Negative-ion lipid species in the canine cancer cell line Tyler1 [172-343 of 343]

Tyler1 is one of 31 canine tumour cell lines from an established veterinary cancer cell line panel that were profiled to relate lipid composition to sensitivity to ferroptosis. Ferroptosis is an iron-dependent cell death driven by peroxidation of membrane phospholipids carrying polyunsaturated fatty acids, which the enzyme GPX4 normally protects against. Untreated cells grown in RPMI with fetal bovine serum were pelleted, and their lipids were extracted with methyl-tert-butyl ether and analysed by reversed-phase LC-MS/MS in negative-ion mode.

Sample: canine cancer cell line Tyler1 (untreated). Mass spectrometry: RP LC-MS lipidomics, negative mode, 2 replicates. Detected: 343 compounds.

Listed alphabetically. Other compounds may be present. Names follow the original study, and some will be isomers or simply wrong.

  PE 16:1_22:6
  PE 17:0_18:0
  PE 17:0_20:3
  PE 17:0_20:4
  PE 17:1_18:1
  PE 18:0_18:1
  PE 18:0_18:2
  PE 18:0_20:1
  PE 18:0_20:2
  PE 18:0_20:4
  PE 18:0_20:5
  PE 18:0_22:4
  PE 18:0_22:5
  PE 18:0_22:6
  PE 18:0_24:4
  PE 18:0_24:5 (tentative)
  PE 18:1/18:1
  PE 18:1_18:2
  PE 18:1_19:0
  PE 18:1_20:1
  PE 18:1_20:4
  PE 18:1_20:5
  PE 18:1_22:0
  PE 18:1_22:1
  PE 18:1_22:6
  PE 18:1_24:0
  PE 18:1_24:1
  PE 18:2_24:0
  PE 18:2_24:1
  PE 19:0_20:2
  PE 20:0_20:4
  PE 20:2_22:2
  PE 20:3_24:0
  PE 20:4_22:0
  PE 20:4_24:0
  PE 20:4_24:1
  PE 22:4_24:0
  PE 22:6_24:0
  PE O-16:0/16:0
  PE O-16:0/18:1
  PE O-16:0/20:2
  PE O-16:1/16:0
  PE O-16:1/16:1
  PE O-16:1/18:1
  PE O-18:0/16:0
  PE O-18:0/20:2
  PE O-18:0/20:3
  PE O-18:0/22:2
  PE O-18:1/16:0
  PE O-18:1/18:1
  PE O-18:1/20:0
  PE O-18:1/20:1
  PE O-18:1/20:2
  PE O-18:1/22:0
  PE O-18:1/22:1
  PE O-18:1/22:2
  PE O-18:1/22:4
  PE O-20:1/16:0
  PE O-20:1/22:4
  PE O-22:1/20:4
  PE P-16:0/17:1
  PE P-16:0/18:3
  PE P-16:0/20:4
  PE P-16:0/20:5
  PE P-16:0/22:4
  PE P-16:1/20:4
  PE P-18:0/17:0
  PE P-18:0/17:1
  PE P-18:0/19:1
  PE P-18:0/20:4
  PE P-18:0/20:5
  PE P-18:0/22:5
  PE P-18:1/16:1
  PE P-18:1/18:1
  PE P-18:1/18:2
  PE P-18:1/20:4
  PE P-18:1/20:5
  PE P-18:1/22:2
  PE P-18:1/22:4
  PE P-18:1/22:5
  PE P-18:1/22:6
  PE P-20:0/20:4
  PE P-20:0/22:6
  PE P-20:1/22:1
  PE P-20:1/22:2
  PE P-20:1/22:5
  PE P-22:1/20:4
  PG 14:0_18:1
  PG 15:0_18:1
  PG 16:0/16:0
  PG 16:0_18:1
  PG 16:0_20:4
  PG 16:0_22:6
  PG 16:1_22:6
  PG 17:0_18:1
  PG 18:1/18:1
  PG 18:1_18:2
  PG 18:1_22:5
  PG 18:2_22:6
  PG 20:3_22:6
  PG 20:4_22:6
  PG 22:6_22:6
  PI 14:1_16:0
  PI 14:1_18:0
  PI 16:0_18:1
  PI 16:0_20:3
  PI 16:0_20:4
  PI 16:0_22:6
  PI 16:0_24:4
  PI 16:1_16:1
  PI 16:1_18:1
  PI 16:1_20:4
  PI 17:0_18:0
  PI 17:0_20:4
  PI 17:1_20:4
  PI 18:0_18:1
  PI 18:0_18:2
  PI 18:0_20:4
  PI 18:0_22:3
  PI 18:0_22:4
  PI 18:0_22:6
  PI 18:1_18:1
  PI 18:1_20:2
  PI 18:1_20:3
  PI 18:1_20:4
  PI 18:1_20:5
  PI 18:1_22:5
  PI 18:1_22:6
  PI 20:4_20:4
  PI O-18:1_20:4
  PS 14:0_16:0
  PS 14:1_16:0
  PS 16:0_16:0
  PS 16:0_16:1
  PS 16:0_18:0
  PS 16:0_20:3
  PS 16:0_20:4
  PS 16:1_17:0
  PS 16:1_18:1
  PS 16:1_19:1
  PS 17:1_18:0
  PS 18:0_18:1
  PS 18:0_20:1
  PS 18:0_20:2
  PS 18:0_20:3
  PS 18:0_22:4
  PS 18:0_24:6
  PS 18:1_18:1
  PS 18:1_18:2
  PS 18:1_18:4
  PS 18:1_19:1
  PS 18:1_20:4
  PS 18:1_22:0
  PS 18:1_22:1
  PS 18:1_24:0
  PS 18:1_24:1
  PS 18:2_20:3
  PS 19:1_20:4 (tentative)
  PS 20:1_20:2
  PS 20:3_20:3
  PS 20:3_20:4
  PS 20:3_22:5
  PS 20:3_22:6
  PS 20:4_24:1
  PS O-16:1_20:4
  PS O-18:1_16:1
  PS O-18:1_18:1
  PS O-18:1_20:4
  PS P-18:1_16:1
  PS P-18:1_18:1
  PS P-18:1_20:4
  Stearic acid